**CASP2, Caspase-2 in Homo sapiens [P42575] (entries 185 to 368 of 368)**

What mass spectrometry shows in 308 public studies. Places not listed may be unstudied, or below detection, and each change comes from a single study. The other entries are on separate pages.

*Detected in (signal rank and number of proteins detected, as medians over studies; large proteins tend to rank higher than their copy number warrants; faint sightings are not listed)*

• SNU-423 cells: no. 4500 of 6600 (1 study)
• induced neurons: no. 5000 of 8100 (2 studies, 3900 to 6000)
• BLM cells: no. 4800 of 7700 (1 study)
• organotypic epidermis: no. 4600 of 6700 (1 study)
• HEK293 Flp-In cells: no. 5100 of 8400 (1 study)
• Huh7 cells (Homo sapiens with MERS coronavirus): no. 4600 of 6900 (1 study)
• U2OS cells: no. 5000 of 8000 (5 studies, 3000 to 5800)
• Flp-In T-REx 293 cells: no. 5200 of 8300 (1 study)
• fibroblasts (Homo sapiens with Murine respirovirus): no. 4900 of 7300 (1 study)
• OECM-1 cells: no. 4700 of 6700 (1 study)
• A549 cells: no. 5200 of 8100 (7 studies, 3300 to 6300)
• WM239A cells: no. 4900 of 7200 (1 study)
• LPS141 cells: no. 5300 of 8200 (1 study)
• SW1463 cells: no. 5400 of 8600 (1 study)
• MEG-01 cells: no. 5000 of 7400 (1 study)
• fibroblasts: no. 5000 of 7300 (1 study)
• prostate cancer cells: no. 5800 of 9600 (1 study)
• embryonic stem cells: no. 5700 of 9300 (2 studies, 5200 to 6100)
• glioma stem cells: no. 5400 of 8500 (2 studies, 4800 to 6100)
• NCI-H1568 cells: no. 5000 of 7200 (1 study)
• medulloblastoma: no. 5200 of 7700 (2 studies, 4800 to 5600)
• brain endothelial cells: no. 5500 of 8500 (1 study)
• BE(2)-C cells: no. 5200 of 7400 (1 study)
• ovarian tumor: no. 5700 of 8900 (1 study)
• A431 cells: no. 5500 of 7900 (1 study)
• medulloblastoma tumor: no. 5600 of 8300 (1 study)
• HUVEC: no. 5800 of 8900 (2 studies, 5400 to 6300)
• kidney endothelial cells: no. 5800 of 8500 (1 study)
• lung endothelial cells: no. 5800 of 8500 (1 study)
• aortic endothelial cells: no. 5900 of 8600 (1 study)
• iPSC-derived macrophages: no. 6300 of 9100 (1 study)
• NCI-H660 cells: no. 6400 of 9500 (1 study)

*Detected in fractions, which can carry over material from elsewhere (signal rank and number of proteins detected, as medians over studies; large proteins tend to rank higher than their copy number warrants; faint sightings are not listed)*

• iPSC-derived motor neurons, synaptosomes: no. 350 of 3300 (1 study)

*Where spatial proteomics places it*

• cytosol: U2OS cells, HEK293 cells, SGBS preadipocytes

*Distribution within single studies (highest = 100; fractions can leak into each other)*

• haematopoietic and lymphoid cancer cell lines 100, bone cancer cell lines 80, large intestine cancer cell lines 73, skin cancer cell lines 66, down to pleura cancer cell lines 30
• HCC1187 cells 100, HCC1954 cells 75, HCC70 cells 72, HCC1937 cells 66, down to SK-BR-3 cells 43
• MDA-MB-453 cells 100, MDA-MB-468 cells 78, HCC1937 cells 74, HCC2157 cells 69, down to SUM185PE cells 47
• RKO cells 100, HT-29 cells 55, induced pluripotent stem cells 25
• RS4;11 cells 100, PL-21 cells 89, ML-2 cells 51, U-937 cells 44, down to SET-2 cells 2
• SEM cells 100, MOLT-4 cells 90, DND-41 cells 90, 380 cells 83, down to CCRF-SB cells 34
• Jurkat cells 100, HEK293T cells 48, SK-N-AS cells 39, CAL-33 cells 30
• HEK293T cells 100, HCT116 cells 61, RPE1 cells 58, U2OS cells 44
• Jurkat cells 100, NCI-H1975 cells 79, SK-MEL-2 cells 68, NCI-H2030 cells 51, down to A431 cells 29
• Panc 10.05 cells 100, HPAC cells 98, PANC-1 cells 96, SW1990 cells 67, down to MIA PaCa-2 cells 24
• Jurkat cells 100, HEK293 cells 65, K562 cells 42, MCF7 cells 40, down to GAMG cells 6

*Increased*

• MG132 vs DMSO in complete medium — human HEK293T cells — 3-fold (n=4)
• MLN4924 vs DMSO in complete medium — human HEK293T cells — 2.1-fold (n=4)
• MG132 vs DMSO in cysteine-free medium — human HEK293T cells — 2.9-fold (n=4)
• MG132 (from 2 h after infection) vs no MG132, in vaccinia virus infection at 12 h — human HFFF-TERT fibroblasts — 1.4-fold (n=3)
• 6 h (S phase) vs 0 h after release from palbociclib arrest — human hTERT-RPE-1 cells synchronised with palbociclib — 1.4-fold (n=2)
• 10 h (G2) vs 0 h after release from palbociclib arrest — human hTERT-RPE-1 cells synchronised with palbociclib — 1.4-fold (n=2)
• 15 h (M/early G1) vs 0 h after release from palbociclib arrest — human hTERT-RPE-1 cells synchronised with palbociclib — 1.5-fold (n=2)
• passage 0 vs day 17 of differentiation — human induced pluripotent stem cells differentiated into keratinocytes in culture — 1.5-fold (n=5)
• chronic BRAF-inhibitor resistant vs parental, both DMSO-treated — human K029A melanoma cells — 1.9-fold (n=3)
• pitavastatin plus GGPP vs pitavastatin alone, in BRAF-inhibitor resistant cells — human K029A melanoma cells — 1.6-fold (n=3)
• MALAT1 knockdown vs negative control — human LM3 hepatocellular carcinoma cells — 4.8-fold (n=3)
• LNCaP prostate cancer cells vs benign RWPE-1 cells, both in MEM — human LNCaP prostate cancer cells vs human RWPE-1 benign prostate epithelial cells — 1.8-fold (n=3)
• large cell carcinoma vs adenocarcinoma — early-stage non-small cell lung cancer tumours — 1.4-fold (n=22)
• large cell neuroendocrine carcinoma vs adenocarcinoma — early-stage non-small cell lung cancer tumours — 1.5-fold (n=10)
• long-term estrogen-deprived (LTED) vs parental, both serum-starved and unstimulated — human MCF7 breast cancer cells — 1.6-fold (n=3)
• radioresistant vs parental (radiosensitive) — human MDA-MB-231 triple-negative breast cancer cells — 1.7-fold (n=3)
• sotorasib plus JWJ-01-306 vs sotorasib alone (5 days) — human pancreatic ductal adenocarcinoma cells — 2.2-fold (n=3)
• PC3 prostate cancer cells vs benign RWPE-1 cells, both in MEM — human PC3 prostate cancer cells vs human RWPE-1 benign prostate epithelial cells — 2.8-fold (n=3)
• palbociclib alone (enlarged) vs palbociclib plus Torin1 for 6 days — human RPE1 cells arrested in G1 with palbociclib — 1.3-fold (n=3)
• VZV infection (22 h) vs uninfected — human SK-N-BE2 neuroblastoma cells — 1.7-fold (n=4)
• VZV infection (30 h) vs uninfected — human SK-N-BE2 neuroblastoma cells — 1.5-fold (n=4)

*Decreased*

• 6 Gy irradiation (48 h) vs untreated, in PBRM1 knockout cells — human 1BR3-hTERT immortalized fibroblasts — 4.2-fold (n=2)
• thalidomide-degrader-resistant vs parental — human A1847 ovarian cancer cells — 1.7-fold (n=4)
• gefitinib (48 h) vs untreated, both with control siRNA — human A431 epidermoid carcinoma cells — 1.4-fold (n=3)
• bleomycin (60 ug/mL, 72 h) vs DMSO control — human A549 lung adenocarcinoma cells — 1.6-fold (n=5)
• SARS-CoV-2 infection (24 h) vs mock — human A549-ACE2 cells — 2.5-fold (n=4)
• 3D culture vs 2D adherent culture, control shGFP cells — human A673 Ewing sarcoma cells — 1.4-fold (n=3)
• 24 h after induction vs uninduced, both DMSO vehicle — chromatin fraction of human BLaER1 cells — 1.7-fold (n=3)
• 20 µM E2 vs untreated — human BT474 breast cancer cells — 1.6-fold (n=4)
• 14 days of differentiation (PBS) vs undifferentiated — human neural stem cells differentiated in culture for 14 days vs human neural stem cells in culture — 1.8-fold (n=3)
• doxycycline-induced EWSR1-FLI1 knockdown vs untreated — human EW-22 Ewing sarcoma cells with doxycycline-inducible EWSR1-FLI1 shRNA — 2-fold (n=3)
• 5 µM FRB44 vs untreated — patient-derived GNS166 glioma stem cells cultured as adherent neural stem cell cultures — 1.5-fold (n=4)
• 5 µM FRB56 vs untreated — patient-derived GNS166 glioma stem cells cultured as adherent neural stem cell cultures — 1.8-fold (n=4)
• TGFB1 (10 ng/mL, 48 h) vs untreated — human HCCLM3 hepatocellular carcinoma cells — 1.6-fold (n=3)
• BRG1 knockout after 8 months vs early time point — human HCT116 colorectal cancer cells — 1.3-fold (n=2)
• BI03058451 (1 µM, 24 h) vs DMSO — human HEK293 cells — 1.5-fold (n=3)
• cycloheximide (100 µg/ml, 24 h) vs DMSO — human HEK293 cells — 1.5-fold (n=3)
• CC-885 (1 µM, 24 h) vs DMSO — human HEK293 cells — 1.5-fold (n=3)
• chronic heat stress 39 °C for 1 day vs 37 °C, Hsp90α knockout — human HEK293T cells — 1.5-fold (n=3)
• cPDS vs untreated — human HEK293T cells — 1.8-fold (n=5)
• miR-34a vs negative control siRNA — human HEK293T cells — 1.7-fold (n=5)
• abasic-modified miR-34a vs negative control siRNA — human HEK293T cells — 1.6-fold (n=5)
• acetaminophen vs DMSO vehicle — human HepG2 hepatoma cells — 1.7-fold (n=3)
• diclofenac vs DMSO vehicle — human HepG2 hepatoma cells — 1.5-fold (n=3)
• vaccinia virus 18 h vs 18 h mock — human HFFF-TERT fibroblasts — 1.3-fold (n=3)
• venetoclax-azacitidine resistant subline vs parental — human HL-60 acute myeloid leukemia cells — 1.6-fold (n=4)
• narciclasine (24 h) vs DMSO — human HMC3 microglial cells — 1.7-fold (n=3)
• PHD2 and GSTP1 double knockout vs control — human HT29 colorectal cancer cells — 1.9-fold (n=3)
• dengue virus 2 infection vs mock, in empty-vector control cells — human Huh7.5 hepatoma cells transduced with lentivirus — 4.6-fold (n=5)
• replicative senescent vs proliferative — NP-40-insoluble fraction of human IMR90 lung fibroblasts — 1.7-fold (n=4)
• replicative senescent vs proliferative, both ATP-supplemented — NP-40-insoluble fraction of human IMR90 lung fibroblasts — 1.8-fold (n=4)
• replicative senescent vs proliferative — NP-40-soluble fraction of human IMR90 lung fibroblasts — 1.5-fold (n=4)
• replicative senescent vs proliferative, both ATP-supplemented — NP-40-soluble fraction of human IMR90 lung fibroblasts — 1.5-fold (n=4)
• replicative senescent vs proliferative — total lysate of human IMR90 lung fibroblasts — 1.9-fold (n=4)
• Inflachromene (5 days) vs untreated — proliferative early-passage human IMR90 lung fibroblasts — 1.9-fold (n=3)
• DMAG-17 (3 days) vs untreated — proliferative early-passage human IMR90 lung fibroblasts — 1.8-fold (n=3)
• serum starvation (0.01% FBS, 1 day) vs complete medium — proliferative early-passage human IMR90 lung fibroblasts — 2-fold (n=3)
• hydrogen peroxide (2 h, lysed 24 h later) vs untreated — proliferative early-passage human IMR90 lung fibroblasts — 2-fold (n=3)
• replicative senescence vs proliferative cells — human IMR90 lung fibroblasts — 1.6-fold (n=4)
• replicative senescence vs proliferative — human IMR90 lung fibroblasts — 1.5-fold (n=4)
• Ngn2-induced neurons (18 days) vs hiPSCs — human hiPSC-derived Ngn2-induced neurons vs human hiPSCs — 2.3-fold (n=2)
• day 7 of neuronal induction vs undifferentiated iPSCs — human iPSC-derived cells carrying doxycycline-inducible NGN2, cultured feeder-free — 1.7-fold (n=3)
• day 14 of neuronal induction vs undifferentiated iPSCs — human iPSC-derived cells carrying doxycycline-inducible NGN2, cultured feeder-free — 1.6-fold (n=3)
• day 60 vs day 5 of maturation, cTnC D65A mutant — human iPSC-derived cardiomyocytes — 4.8-fold (n=3)
• day 17 of differentiation vs day 0 — human induced pluripotent stem cells differentiated into keratinocytes in culture — 1.6-fold (n=5)
• day 7 of neuronal differentiation vs undifferentiated iPSCs — human KOLF2.1J iPSCs differentiated into neurons in culture — 8.1-fold (n=5)
• day 10 of neuronal differentiation vs undifferentiated iPSCs — human KOLF2.1J iPSCs differentiated into neurons in culture — 4-fold (n=5)
• day 5 vs day 0 of doxycycline-induced NGN3 differentiation — human NGN3-inducible iPSC-derived neurons (NGN3m line) differentiated in culture — quantified only in Day 0 (n=3)
• day 4 of differentiation vs day 0 iPSCs — human Ff-I01 iPSCs differentiated into hepatocyte-like cells in 2D culture — 1.8-fold (n=2)
• day 7 of differentiation vs day 0 iPSCs — human Ff-I01 iPSCs differentiated into hepatocyte-like cells in 2D culture — 2-fold (n=3)
• day 9 of differentiation vs day 0 iPSCs — human Ff-I01 iPSCs differentiated into hepatocyte-like cells in 2D culture — 1.5-fold (n=3)
• day 11 of differentiation vs day 0 iPSCs — human Ff-I01 iPSCs differentiated into hepatocyte-like cells in 2D culture — 1.7-fold (n=3); this study has 3 more such comparisons
• CTL019 CAR-T cells (3 days) vs no CAR-T cells, non-targeting control — human JeKo-1 mantle cell lymphoma cells with CRISPR activation — 2-fold (n=3)
• pitavastatin (24 h) vs DMSO, in BRAF-inhibitor resistant cells — human K029A melanoma cells — 1.8-fold (n=3)
• pitavastatin (24 h) vs DMSO, in LacZ-expressing cells — chronically BRAF-inhibitor adapted human K029A melanoma cells — 1.5-fold (n=3)
• CDS2 knockout vs control sgRNA — human K562 leukemia cells — 1.9-fold (n=4)
• triciribine (24 h) vs DMSO (24 h) — human KASUMI-10 acute lymphoblastic leukemia cells — 1.3-fold (n=4)
• 10 nM R1881 vs ethanol vehicle — human LNCaP cells grown in charcoal-stripped serum medium — 3.4-fold (n=3)
• compound T (48 h) vs DMSO — human LNCaP cells — 2.4-fold (n=3)
• A-83-01 vs no inhibitor, both with TGFb — human LX2 hepatic stellate cells — 1.7-fold (n=3)
• 25% cell-free amniotic fluid vs none, both with TGFb — human LX2 hepatic stellate cells — 1.5-fold (n=3)
• FGF2 (24 h) vs control — human MCF-7 breast cancer cells — 1.6-fold (n=3)
• FGF4 (24 h) vs control — human MCF-7 breast cancer cells — 1.7-fold (n=3)
• co-culture with neural progenitor cells vs spheroids alone — human MCF-7 breast cancer cells FACS-sorted from 3D spheroids — 1.8-fold (n=4)
• palbociclib (7 days) vs DMSO, in serum-containing medium — human MDA-MB-231 breast cancer cells — 1.6-fold (n=2)
• palbociclib (7 days) vs DMSO, serum-free medium for the last 24 h — human MDA-MB-231 breast cancer cells — 1.5-fold (n=3)
• palbociclib (24 h) vs DMSO — human MM.1S multiple myeloma cells — 2.1-fold (n=2)
• YKL-06-102 (24 h) vs DMSO — human MM.1S multiple myeloma cells — 1.9-fold (n=2)
• E14 (1 µM, 18 h) vs DMSO — human MM.1S multiple myeloma cells — 2.4-fold (n=4)
• crenolanib plus HPI-1 combination vs DMSO control — human MOLM-14 acute myeloid leukemia cells — 1.5-fold (n=3)
• IFN-γ (48 h) vs no IFN-γ, both with negative control siRNA — human NCI-H1944 lung adenocarcinoma cells — 1.4-fold (n=3)
• IFN-γ (48 h) vs no IFN-γ, both with PTP4A1 siRNA — human NCI-H1944 lung adenocarcinoma cells — 1.7-fold (n=3)
• sotorasib (5 days) vs DMSO — human pancreatic ductal adenocarcinoma cells — 2.1-fold (n=3)
• compound T (48 h) vs DMSO — human PC3 cells — 5.1-fold (n=3)
• β-boswellic acid (50 µM, 48 h) vs untreated — human PC-3 prostate cancer cells — 1.8-fold (n=3)
• 10 µM TBBPA vs DMSO (8 days) — in vitro differentiated human SGBS adipocytes — 2-fold (n=4)
• differentiated vs undifferentiated, wild type — human SH-SY5Y neuroblastoma cells — quantified only in Undiff WT (n=3)
• FT671 vs DMSO, undifferentiated — human SH-SY5Y neuroblastoma cells — 5.1-fold (n=3)
• differentiation for 10 days vs undifferentiated, wild type — human SH-SY5Y neuroblastoma cells — 2.4-fold (n=3)
• 10-fold excess cysteine vs complete medium (24 h) — human SKBR3 cells — 2.5-fold (n=3)
• hypoxia vs normoxia, both at pH 6.4 — human SW1222 colorectal cancer cells — 2.7-fold (n=3)
• acidic pH 6.4 vs pH 7.4, both in hypoxia — human SW1222 colorectal cancer cells — 3.2-fold (n=3)
• chronic vs acute stimulation at day 6 — in vitro stimulated primary human T cells — 5.3-fold (n=3)
• chronic vs acute stimulation at day 8 — in vitro stimulated primary human T cells — 2.7-fold (n=3)
• Semliki Forest virus infection vs mock — human THP-1 cells — 6.6-fold (n=4)
• MVA infection (12 h) vs mock-infected (12 h) — PMA-differentiated human THP-1 macrophages — 3-fold (n=2)
• MVA infection with cytosine arabinoside (12 h) vs mock-infected (12 h) — PMA-differentiated human THP-1 macrophages — 2.7-fold (n=2)
• Nutlin-3a (24 h) vs DMSO, in parental cells — human U2OS osteosarcoma cells — 1.7-fold (n=10)
• Nutlin-3a (24 h) vs DMSO, in RFX7 knock-out cells — human U2OS osteosarcoma cells — 2.3-fold (n=10)
• TBXT-inhibiting DARPin D4 vs control DARPin E3_5, both with IGFBP3 knockout — human UM-Chor1 chordoma cells expressing Cas9 — 1.9-fold (n=3)
• TA shRNA knockdown vs no knockdown, both with doxycycline for 9 days — human WaGa Merkel cell carcinoma cells — 2.2-fold (n=3)

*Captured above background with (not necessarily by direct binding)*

• StcE E447D pull-down vs unenriched lysate — StcE E447D mucin pull-downs from human Capan-2 pancreatic cancer cell lysate vs human Capan-2 pancreatic cancer cell lysate — 18-fold (n=3)
• NUDT5 Y74F-3xFlag pull-down vs untagged control pull-down — anti-FLAG pull-downs from human HEK293T cells — 2.1-fold (n=3, technical repeats)

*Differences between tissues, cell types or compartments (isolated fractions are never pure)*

• nucleus vs cytosol, resting cells — Homo sapiens CD4+ T cells — 4.8-fold lower (n=3)
• membrane/organelle fraction vs cytosol, resting cells — Homo sapiens CD4+ T cells — 3-fold lower (n=3)
• HT-29 cells vs iPSCs — Homo sapiens — 2.2-fold higher (n=3)
• KURAMOCHI vs NIHOVCAR3 cells — Homo sapiens — 2.3-fold lower (n=6)
• nucleus vs cytosol — human neural stem cells — 3.5-fold lower (n=4)
• RKO cells vs iPSCs — Homo sapiens — 4-fold higher (n=3)

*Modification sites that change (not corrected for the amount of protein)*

• S157 phosphorylation (P42575): 30 min anti-IgM stimulation vs unstimulated, both with DMSO solvent — human BL-2 Burkitt lymphoma cells — 2.2-fold higher (n=2)
• S157 phosphorylation (P42575): 10% serum (10 min) vs untreated — human BT-474 cells — 7.3-fold higher (n=4)
• S157 phosphorylation (P42575): 10% serum (10 min) vs untreated — human cardiac myocytes (HCM) in culture — 5.4-fold higher (n=4)
• S157 phosphorylation (P42575): 10% serum (10 min) vs untreated — human DLD-1 cells — 11-fold higher (n=4)
• S157 phosphorylation (P42575): 10% serum (10 min) vs untreated — human HaCaT cells — 9.5-fold higher (n=4)
• S157 phosphorylation (P42575): 10% serum (10 min) vs untreated — human HepG2 cells — 2.3-fold higher (n=4)
• S157 phosphorylation (P42575): activation for 15 min vs unstimulated — human Jurkat T cells — 2.5-fold higher (n=3)
• S157 phosphorylation (P42575): EGF 5 nM (10 min) vs unstimulated in LTED cells — human MCF7 breast cancer cells — 17-fold higher (n=3)
• S157 phosphorylation (P42575): 10% serum (10 min) vs untreated — human MIA PaCa-2 cells — 2.6-fold higher (n=4)
• S157 phosphorylation (P42575): 10% serum (10 min) vs untreated — human ML-1 cells — 2.7-fold higher (n=4)
• S157 phosphorylation (P42575): SCF (8 min) vs untreated — human skin-derived mast cells cultured from skin — quantified only in SCF 8 min (n=3)
• S157 phosphorylation (P42575): SCF (8 min) vs untreated — human skin-derived mast cells cultured from foreskin tissue — quantified only in SCF 8 min (n=3)
• S157 phosphorylation (P42575): additional 10% serum (10 min) vs untreated — human SU-DHL-4 cells — 3.8-fold higher (n=4)
• S340 phosphorylation (P42575): 30 min anti-IgM stimulation vs unstimulated, both with DMSO solvent — human BL-2 Burkitt lymphoma cells — 1.3-fold higher (n=2)
• S340 phosphorylation (P42575): MRTX1257 (72 h) vs DMSO — human NCI-H358 lung cancer cells — 1.8-fold higher (n=4)
• S340 phosphorylation (P42575): monkeypox virus infection (24 h) vs mock — human foreskin fibroblast HFF-1 cells — quantified only in MPXV 24 h (n=5)
• S340 phosphorylation (P42575): MRTX1257 (24 h) vs DMSO — human MIA PaCa-2 pancreatic cancer cells — 1.4-fold lower (n=4)
• S340 phosphorylation (P42575): copanlisib (24 h) vs vehicle control (24 h) — human pancreatic ductal adenocarcinoma cells — 2.1-fold lower (n=3)
• S340 phosphorylation (P42575): copanlisib plus subasumstat (24 h) vs vehicle control (24 h) — human pancreatic ductal adenocarcinoma cells — 2.2-fold lower (n=3)
• T158 phosphorylation (P42575): 30 min anti-IgM stimulation vs unstimulated, both with DMSO solvent — human BL-2 Burkitt lymphoma cells — 2.4-fold higher (n=2)